**aceF – Acetyltransferase component of pyruvate dehydrogenase complex in Citrobacter rodentium**

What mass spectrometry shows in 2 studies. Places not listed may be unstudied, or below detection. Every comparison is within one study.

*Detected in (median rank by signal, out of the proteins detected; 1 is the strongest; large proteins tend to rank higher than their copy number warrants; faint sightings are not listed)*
- colon epithelium (Mus musculus with Citrobacter rodentium) | #2700 of 6300 (1 study)

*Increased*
- EpCAM+ colonic epithelial cells sorted from distal colon of C57BL/6 mice; wild-type C. rodentium-attached cells (6 dpi) vs uninfected: 21× (n=3)
- EpCAM+ colonic epithelial cells sorted from distal colon of C57BL/6 mice; CRM12 C. rodentium-attached cells (6 dpi) vs uninfected: 8.9× (n=3)
- EpCAM+ colonic epithelial cells sorted from distal colon of C57BL/6 mice; C. rodentium-attached vs non-attached cells, wild-type infection at 6 dpi: 12× (n=3)
- EpCAM+ colonic epithelial cells sorted from distal colon of C57BL/6 mice; C. rodentium-attached vs non-attached cells, CRM12 infection at 6 dpi: 5.8× (n=3)